# CNAG_04985 Nascent polypeptide-associated complex subunit alpha in Cryptococcus neoformans

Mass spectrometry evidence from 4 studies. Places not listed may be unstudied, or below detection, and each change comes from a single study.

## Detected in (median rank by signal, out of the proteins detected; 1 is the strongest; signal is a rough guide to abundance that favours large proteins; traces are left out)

- cultured cells	#210 of 2700 (3 studies, 150 to 240)

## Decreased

- DMEM at 37°C and 5% CO2 vs YPD at 30°C, wild type, in Cryptococcus neoformans KN99 cells: 2.9× (n=4)

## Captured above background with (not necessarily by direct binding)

- Dnj4-HA pull-down vs untagged wild-type control, in anti-HA pull-downs from Cryptococcus neoformans var. grubii H99 cells grown in YPD: quantified only in Dnj4-HA bait (n=2)